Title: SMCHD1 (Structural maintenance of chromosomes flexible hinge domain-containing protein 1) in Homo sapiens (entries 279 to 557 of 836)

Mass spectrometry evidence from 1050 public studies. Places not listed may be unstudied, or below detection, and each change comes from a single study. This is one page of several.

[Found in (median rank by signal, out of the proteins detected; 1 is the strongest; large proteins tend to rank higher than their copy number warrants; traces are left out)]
dermal microvascular endothelial cells | rank 1500 of 6700 (2 studies, 1300 to 1700)
RPTEC/TERT1 cells | rank 1200 of 4000 (1 study)
VCaP cells | rank 1400 of 6300 (2 studies, 760 to 2100)
T47D cells | rank 1400 of 5600 (5 studies, 490 to 4000)
naive pluripotent stem cells | rank 1200 of 4300 (1 study)
KARPAS-45 cells | rank 1100 of 3400 (1 study)
A549 cells (Homo sapiens with Influenza A virus) | rank 1500 of 7100 (4 studies, 470 to 3900)
iPSC-derived podocytes | rank 1100 of 3400 (1 study)
RPE1 cells | rank 1300 of 4600 (3 studies, 1100 to 1300)
melanoma | rank 1600 of 7400 (2 studies, 1300 to 1900)
BT-474 cells | rank 1400 of 5800 (4 studies, 240 to 2700)
stem cell-derived cardiomyocyte aggregates | rank 1200 of 4000 (1 study)
AML cells | rank 1400 of 5800 (4 studies, 210 to 2200)
SUP-T1 cells | rank 1000 of 3100 (1 study)
ventricular zone | rank 950 of 2600 (1 study)
MCF7 and T47D cells | rank 1600 of 7400 (1 study)
neural progenitor cells | rank 1400 of 5700 (5 studies, 1000 to 1700)
patient-derived glioblastoma cells | rank 1200 of 4100 (1 study)
skin tumor | rank 1500 of 6500 (1 study)
induced neurons | rank 1600 of 6700 (4 studies, 480 to 2600)
HMy2.C1R cells | rank 1700 of 7700 (1 study)
sputum | rank 960 of 2600 (1 study)
bone marrow mesenchymal stem cells | rank 1400 of 5500 (2 studies, 390 to 2400)
ovarian tumor | rank 1600 of 7300 (3 studies, 1600 to 3300)
cancer-associated fibroblasts | rank 1600 of 6700 (2 studies, 680 to 2400)
Calu-3 cells (Homo sapiens with Severe acute respiratory syndrome coronavirus 2) | rank 1600 of 7400 (4 studies, 620 to 3300)
LUHMES cells | rank 1300 of 4700 (2 studies, 1000 to 1600)
cortical plate | rank 970 of 2600 (1 study)
CCRF-CEM cells | rank 1200 of 3600 (1 study)
B cells | rank 1000 of 2900 (3 studies, 49 to 1500)
SK-MEL-28 cells | rank 1600 of 7000 (2 studies, 1100 to 2100)
CHME3 cells | rank 1200 of 3800 (1 study)
neural stem cells | rank 1800 of 8400 (2 studies, 1700 to 1900)
SaOS-2 cells | rank 1600 of 7000 (1 study)
MV4-11 cells | rank 1600 of 6700 (5 studies, 720 to 1800)
Panc-1 cells | rank 1500 of 6200 (6 studies, 670 to 2600)
THP-1 cells | rank 1400 of 5000 (16 studies, middle half 710 to 1700)
HAP1 cells | rank 1700 of 7000 (12 studies, middle half 420 to 2200)
H1299 cells | rank 1700 of 7300 (3 studies, 1400 to 4700)
bone marrow plasma cells | rank 1400 of 4900 (2 studies, 240 to 2500)
SK-OV-3 cells | rank 1300 of 4400 (4 studies, 1100 to 1800)
Jurkat cells | rank 1600 of 6200 (17 studies, middle half 1100 to 2000)
patient-derived tumoroids | rank 1600 of 6600 (1 study)
brainstem organoids | rank 1100 of 3000 (1 study)
T-REx-293 cells | rank 1700 of 7100 (2 studies, 950 to 2400)
NBL-S cells | rank 1300 of 3900 (1 study)
UM-UC-3 cells | rank 1300 of 4100 (2 studies, 1200 to 1400)
NIH:OVCAR-3 cells | rank 1400 of 4900 (1 study)
CD8+ CAR-T cells | rank 1600 of 6400 (1 study)
foreskin fibroblasts | rank 1500 of 5100 (2 studies, 1100 to 1800)
SW480 and SW620 cells | rank 1200 of 3700 (1 study)
pluripotent stem cell-derived neurons | rank 1300 of 4100 (1 study)
SUIT-2.028 cells | rank 860 of 1700 (1 study)
meninges | rank 1100 of 3100 (1 study)
placenta barrier model | rank 1700 of 7000 (1 study)
H460 cells | rank 1400 of 4800 (2 studies, 1100 to 1800)
SW480 cells | rank 1700 of 6700 (8 studies, middle half 1000 to 2100)
HepAD38 cells | rank 1400 of 4400 (1 study)
telencephalic organoids | rank 1600 of 5900 (1 study)
CHLA-266 cells | rank 1100 of 2700 (1 study)
Caco-2 cells | rank 1500 of 5200 (5 studies, 320 to 2700)
prostate cancer cells | rank 1900 of 8400 (2 studies)
HSB-2 cells | rank 1200 of 3300 (1 study)
ALL-SIL cells | rank 1200 of 3300 (1 study)
VM-Cub-1 cells | rank 1000 of 2400 (1 study)
A549 cells (Homo sapiens with Influenza B virus) | rank 1600 of 5300 (1 study)
HaCaT cells | rank 1800 of 7100 (4 studies, 800 to 2000)
22Rv1 cells | rank 1500 of 5100 (9 studies, middle half 1100 to 2000)
Huh7 cells | rank 1800 of 7300 (10 studies, middle half 830 to 2100)
Huh7 cells (Homo sapiens with Severe acute respiratory syndrome coronavirus 2) | rank 1700 of 5900 (2 studies, 740 to 2600)
HPAC cells | rank 1400 of 4300 (2 studies, 1200 to 1600)
stem cell-derived islets | rank 1500 of 4700 (1 study)
cerebral organoids | rank 1700 of 5700 (8 studies, middle half 1300 to 2000)
CHP-212 cells | rank 960 of 1900 (1 study)
HEK293T cells | rank 1600 of 5500 (39 studies, middle half 1100 to 1900)
SiHa cells (Homo sapiens with Human papillomavirus type 16) | rank 1400 of 3900 (1 study)
Ramos cells | rank 1800 of 6600 (3 studies, 600 to 3200)
UPMM3 cells | rank 1300 of 3200 (1 study)
NCI-H2030 cells | rank 1700 of 5600 (2 studies, 950 to 2400)
A-498 cells | rank 1900 of 7400 (1 study)
CD8+ T cells | rank 1100 of 2400 (2 studies, 840 to 1300)
A1847 cells | rank 1500 of 4400 (1 study)
pancreatic tumor epithelium | rank 1300 of 3200 (1 study)
HT-29 cells | rank 1900 of 7100 (6 studies, 320 to 2600)
T cells | rank 1400 of 3700 (7 studies, 800 to 1700)
SW48 cells | rank 1300 of 3400 (1 study)
Huh1 cells | rank 1700 of 5900 (2 studies, 470 to 3000)
neurons | rank 1700 of 5800 (1 study)
HSC-6 cells | rank 1300 of 3200 (1 study)
ARPE-19 cells | rank 1800 of 6600 (2 studies, 850 to 2800)
blood | rank 1300 of 3400 (1 study)
MNT-1 cells | rank 1700 of 5800 (2 studies, 1500 to 1900)
H1792 cells | rank 1200 of 2900 (1 study)
spleen | rank 1300 of 3200 (1 study)
pancreatic neuroendocrine neoplasm | rank 1900 of 7000 (1 study)
H1688 cells | rank 1100 of 2200 (1 study)
enteroids | rank 1800 of 6300 (1 study)
colorectal cancer organoids | rank 1900 of 6300 (2 studies, 1500 to 2200)
leukemic stem/progenitor cells | rank 2100 of 7800 (1 study)
umbilical cord blood | rank 1100 of 2200 (1 study)
kidney | rank 1600 of 4600 (2 studies, 1300 to 1900)
ES-2 cells | rank 1600 of 4800 (1 study)
iPSC-derived cardiomyocytes | rank 1900 of 6100 (6 studies, 1500 to 2500)
colon organoids | rank 1800 of 5400 (2 studies, 820 to 2700)
OCI cells | rank 1300 of 2900 (1 study)
QBI-293 cells | rank 2000 of 7000 (1 study)
HEK293 Flp-In cells | rank 2200 of 8400 (1 study)
HepG2 cells | rank 1900 of 6000 (20 studies, middle half 1400 to 2300)
SUIT-2 cells | rank 1100 of 2100 (1 study)
glioma stem cells | rank 2000 of 7000 (3 studies, 1000 to 2400)
Calu-3 cells | rank 2100 of 7400 (2 studies, 880 to 3300)
double-positive cells | rank 1800 of 5800 (1 study)
PC-3 and PC-3M cells | rank 1200 of 2600 (1 study)
HPNE cells | rank 1700 of 4900 (1 study)
trophectoderm stem cells | rank 1300 of 3000 (1 study)
MCF-7 cells | rank 1900 of 5900 (23 studies, middle half 1100 to 2300)
mobilized peripheral blood CD34+ cells | rank 2200 of 8300 (1 study)
THP-1 macrophages | rank 1700 of 4800 (6 studies, 200 to 2800)
trophoblast stem cells | rank 1800 of 5200 (2 studies, 1400 to 2100)
organotypic epidermis | rank 2000 of 6700 (1 study)
HPDE cells | rank 1200 of 2500 (1 study)
KM12 cells | rank 1800 of 5500 (2 studies, 1800 to 1900)
bladder cancer cell lines | rank 1700 of 4900 (1 study)
DU145 cells | rank 2000 of 6200 (2 studies, 1900 to 2100)
451Lu cells | rank 1600 of 4000 (1 study)
metastatic pancreatic ductal adenocarcinoma tumor | rank 2100 of 7000 (1 study)
SK-MEL-239 cells | rank 1700 of 4700 (1 study)
SNU-387 cells | rank 2000 of 6300 (2 studies, 1300 to 2600)
iPSC-derived microglia | rank 2100 of 6700 (2 studies, 920 to 3200)
prostate tumor xenograft | rank 980 of 1500 (1 study)
glioblastoma cells | rank 2000 of 6400 (5 studies, 210 to 3600)
metastatic tumor | rank 1200 of 2100 (1 study)
cytotrophoblast progenitor cells | rank 1400 of 2900 (1 study)
MCF10A cells | rank 2200 of 7200 (5 studies, 370 to 2900)
hTERT RPE-1 cells | rank 2200 of 7100 (3 studies, 410 to 2800)
valve interstitial cells | rank 2200 of 7600 (1 study)
ABC-1 cells | rank 1500 of 3300 (1 study)
LN-18 cells | rank 1200 of 2300 (1 study)
H4 cells | rank 1900 of 5100 (1 study)
WPMY-1 cells | rank 1400 of 3100 (1 study)
A549-ACE2 cells | rank 2000 of 5700 (3 studies, 680 to 2300)
dentate gyrus | rank 1800 of 4900 (1 study)
bone marrow leukemic blasts | rank 1200 of 2200 (1 study)
SW1990 cells | rank 2200 of 7000 (1 study)
skeletal muscle fibers | rank 1400 of 2800 (2 studies, 570 to 2200)
prostate cancer organoids | rank 2200 of 7100 (1 study)
A549 cells | rank 2100 of 6700 (22 studies, middle half 1100 to 2600)
pancreatic duct-like organoids | rank 1900 of 5200 (2 studies, 1000 to 2700)
C1R cells | rank 1200 of 2200 (1 study)
MelJuSo cells | rank 2100 of 6700 (1 study)
A549-ACE2 cells (Homo sapiens with Severe acute respiratory syndrome coronavirus 2) | rank 2000 of 5700 (3 studies, 670 to 2300)
CD8+ T cell clones | rank 1400 of 2800 (1 study)
umbilical vein endothelial cells | rank 2000 of 5600 (4 studies, 1700 to 3600)
lung | rank 1900 of 5300 (6 studies, 1000 to 3300)
OE33 cells | rank 1800 of 4600 (2 studies, 1500 to 2100)
C-28/I2 cells | rank 1700 of 3800 (1 study)
H1975 cells | rank 1500 of 3000 (1 study)
monocytes | rank 1400 of 2900 (4 studies, 1100 to 2000)
skin-derived mast cells | rank 1700 of 4100 (1 study)
AsPC-1 cells | rank 1700 of 4000 (3 studies, 1300 to 2400)
Capan-2 cells | rank 1600 of 3600 (2 studies, 1200 to 2000)
intestinal epithelial cell monolayers | rank 2000 of 5500 (1 study)
HPAF-II cells | rank 1400 of 2700 (3 studies, 1300 to 2000)
iPSC-derived dopaminergic neurons | rank 2500 of 8800 (1 study)
RERF-LC-KJ cells | rank 1600 of 3300 (1 study)
2102Ep cells | rank 1500 of 3200 (1 study)
low-grade serous ovarian carcinoma cell lines | rank 2000 of 5500 (1 study)
HFF-1 cells | rank 2000 of 5400 (3 studies, 1300 to 2500)
HMC3 cells | rank 2500 of 8100 (2 studies, 2100 to 2900)
triple-negative breast cancer cells | rank 1300 of 2300 (1 study)
AC16 cells | rank 2200 of 6500 (2 studies, 2100 to 2300)
Caki-1 cells | rank 1500 of 2800 (2 studies, 1300 to 1600)
NCH82 cells | rank 1400 of 2600 (1 study)
pluripotent stem cells | rank 2100 of 5600 (1 study)
liver sinusoidal endothelial cells | rank 2300 of 6800 (1 study)
SK-N-SH cells (Homo sapiens with Severe acute respiratory syndrome coronavirus 2) | rank 1900 of 4600 (1 study)
myoblasts | rank 1300 of 2000 (1 study)
A549 cells (Homo sapiens with Severe acute respiratory syndrome coronavirus 2) | rank 1900 of 4500 (3 studies, 110 to 2200)
macrophages | rank 1700 of 3600 (2 studies)
iPSC-derived neurons | rank 2300 of 6800 (6 studies, 1200 to 3100)
head and neck squamous cell carcinoma tumor | rank 2700 of 9200 (1 study)
diffuse intrinsic pontine glioma cells | rank 1500 of 2600 (1 study)
LS1034 cells | rank 2600 of 7900 (1 study)
A431 cells | rank 2600 of 7900 (3 studies, 760 to 2700)
CaOV3 cells | rank 2100 of 5000 (1 study)
H4 neuroglioma cells | rank 1700 of 3500 (1 study)
cortical neurons | rank 1400 of 2200 (1 study)
NCI-H292 cells | rank 2300 of 6000 (1 study)
breast tumor | rank 2000 of 4600 (5 studies, 1600 to 2900)
aortic smooth muscle cells | rank 2200 of 5300 (1 study)
cardiac organoids | rank 2100 of 5100 (2 studies, 2000 to 2300)
retinal pigment epithelium | rank 2500 of 7100 (1 study)
EBC-1 cells | rank 2500 of 7100 (1 study)
iPSC-derived macrophages | rank 2600 of 7200 (2 studies, 2400 to 2700)
bronchoalveolar lavage fluid | rank 2100 of 4600 (1 study)
IGROV1 cells | rank 2200 of 5200 (1 study)
mammary xenograft tumor (Homo sapiens with Mus musculus) | rank 2800 of 8100 (1 study)
brain microvascular endothelial cells | rank 2200 of 5100 (4 studies, 1700 to 4300)
A549-ACE2 cells (Homo sapiens with Severe acute respiratory syndrome-related coronavirus) | rank 2300 of 5700 (1 study)
SK-N-SH cells | rank 1800 of 3300 (1 study)
HUVEC | rank 2500 of 6500 (5 studies, 1400 to 3600)
blastocyst | rank 2400 of 5800 (1 study)
tonsil | rank 2200 of 5000 (1 study)
HEK293T cells (Homo sapiens with Severe acute respiratory syndrome coronavirus 2) | rank 2300 of 5200 (1 study)
KGN cells | rank 2100 of 4600 (2 studies, 1200 to 3100)
lung tumor | rank 2200 of 4700 (5 studies, 1500 to 4400)
LS174T cells | rank 2200 of 4700 (2 studies, 1200 to 3200)
HEL cells | rank 2400 of 5500 (1 study)
786-O cells | rank 1500 of 2200 (1 study)
skin fibroblasts | rank 2000 of 3900 (4 studies, 1100 to 4100)
endothelial colony forming cells | rank 2900 of 8300 (1 study)
NT2-D1 cells | rank 2200 of 4800 (1 study)
colon cancer cells | rank 2500 of 6100 (1 study)
UPMM2 cells | rank 1800 of 3000 (1 study)
MEG-01 cells | rank 2800 of 7300 (2 studies, 2700 to 2900)
glioblastoma stem cells | rank 1800 of 2900 (2 studies, 1400 to 2100)
iPSC-derived cortical neurons | rank 2400 of 5500 (2 studies, 2100 to 2700)
JHOC-5 cells | rank 2700 of 6900 (2 studies, 2400 to 3000)
colorectal tumor | rank 2500 of 6100 (3 studies, 2400 to 3200)
brain organoids (Homo sapiens with Oropouche virus) | rank 2400 of 5200 (1 study)
HK-2 cells (Homo sapiens with Severe acute respiratory syndrome coronavirus 2) | rank 2100 of 4300 (1 study)
podocytes | rank 1800 of 2900 (1 study)
OVSAHO cells | rank 2300 of 5000 (1 study)
hCMEC/D3 cells | rank 2400 of 5500 (2 studies, 1000 to 3900)
SK-N-SH cells (Homo sapiens with West Nile virus) | rank 1900 of 3200 (1 study)
EA.hy926 cells | rank 2900 of 7900 (2 studies, 2600 to 3200)
granulosa cells | rank 2400 of 5200 (2 studies, 1500 to 3200)
SK-N-BE(2) cells | rank 2700 of 6600 (2 studies, 1600 to 3700)
SK-N-SH cells (Homo sapiens with Japanese encephalitis virus) | rank 1900 of 3200 (1 study)
iPSC-derived endothelial cells | rank 2700 of 6700 (1 study)
DAOY cells | rank 2800 of 7000 (1 study)
colon | rank 2200 of 4400 (4 studies, 1900 to 2500)
H441 cells | rank 2900 of 7600 (3 studies, 1600 to 3000)
PL45 cells | rank 1700 of 2500 (1 study)
breast cell lines | rank 1600 of 2300 (1 study)
3D bone model | rank 1900 of 3300 (1 study)
WM-266-4 cells | rank 1700 of 2500 (1 study)
MCF7-TR cells | rank 1900 of 3100 (1 study)
myotubes | rank 2000 of 3500 (2 studies, 1300 to 2700)
intermediate monocytes | rank 2200 of 4100 (1 study)
intrahepatic cholangiocarcinoma cell lines | rank 1800 of 2700 (1 study)
keratinocytes | rank 2200 of 4200 (2 studies, 1900 to 2500)
HD-MB03 cells | rank 2300 of 4300 (2 studies, 2200 to 2300)
white matter | rank 2900 of 6900 (1 study)
subcutaneous adipose tissue | rank 2200 of 3900 (1 study)
urinary bladder | rank 2300 of 4600 (1 study)
prefrontal cortex | rank 3200 of 8500 (1 study)
AGS cells | rank 2500 of 5300 (3 studies, 1600 to 2700)
KM12SM cells | rank 2900 of 6700 (1 study)
Expi293F cells | rank 2100 of 3400 (1 study)
thoracic aorta | rank 2900 of 6800 (1 study)
OMM2.5 cells | rank 2000 of 3400 (1 study)
JSQ-3 cells | rank 2000 of 3300 (1 study)
cerebral cortex | rank 2700 of 5600 (3 studies, 580 to 4400)
left atrium | rank 2600 of 5300 (1 study)
A431/CCKBR cells | rank 2100 of 3500 (1 study)
NCI-H1650 cells | rank 2100 of 3300 (1 study)
BLM cells | rank 3200 of 7700 (1 study)
KURAMOCHI cells | rank 2600 of 5100 (1 study)
teratoma | rank 2100 of 3400 (1 study)
ChiPS4 cells | rank 2200 of 3900 (1 study)
SW1463 cells | rank 3400 of 8600 (1 study)
thyroid gland | rank 2300 of 4000 (1 study)
heart left ventricle | rank 2700 of 5500 (3 studies, 1000 to 3000)
cardiac microtissues | rank 1900 of 2800 (1 study)
iPSC-derived cardiomyocyte differentiation culture | rank 2400 of 4400 (1 study)
BT40 cells | rank 2500 of 4600 (1 study)
HBEC3-KT cells | rank 2500 of 4600 (1 study)
interventricular septum | rank 2700 of 5400 (1 study)
mammary epithelial and breast cancer cell lines | rank 2400 of 4300 (1 study)
cholangiocytes | rank 3200 of 7500 (1 study)
monocyte-derived macrophages | rank 2800 of 5700 (4 studies, 2700 to 3500)
N/TERT keratinocytes | rank 2600 of 4700 (1 study)
frontal lobe | rank 2000 of 2900 (1 study)
hematopoietic stem cells | rank 2200 of 3500 (1 study)
intestinal organoid monolayers (Homo sapiens with microbial community) | rank 3000 of 6300 (1 study)
craniopharyngioma | rank 2300 of 3600 (1 study)
IMR-32 cells | rank 2100 of 3200 (1 study)
right atrium | rank 2700 of 5200 (2 studies, 2700 to 2800)